RAMACL (RNA guanine-N7 methyltransferase-activating subunit-like protein), Homo sapiens

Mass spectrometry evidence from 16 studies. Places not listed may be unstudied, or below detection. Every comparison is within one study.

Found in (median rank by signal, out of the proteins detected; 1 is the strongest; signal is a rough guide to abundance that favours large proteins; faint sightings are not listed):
- colorectal cancer organoid cells — #1500 of 3000 (1 study)
- CD4+CCR6+ T cells — #2000 of 5000 (1 study)
- A2780 cells — #1400 of 2200 (1 study)
- AMO-1 cells — #2200 of 5300 (1 study)
- cortical plate — #1700 of 2600 (1 study)
- OMM2.3 cells — #2300 of 3300 (1 study)
- HEK293T cells — #3800 of 7700 (4 studies, 2400 to 4500)
- CD4+ T cells — #2900 of 4200 (1 study)
- OVCAR-8 cells — #3900 of 6000 (1 study)
- mesenchymal stem cells — #4100 of 6300 (1 study)
- iPSC-derived astrocytes (Homo sapiens with JC polyomavirus) — #5100 of 7600 (1 study)

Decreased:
- ATP6V1E1 knockdown vs non-targeting control, in lysosomes isolated by Lyso-IP from human K562 CRISPRi cells (total lysosomal extract): 1.4x (n=3)

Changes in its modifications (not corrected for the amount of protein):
- S36 phosphorylation (A0A3B3IU46): 2 µM rosiglitazone vs solvent control, in differentiated human SGBS adipocytes at day 12: 2.2x lower (n=4)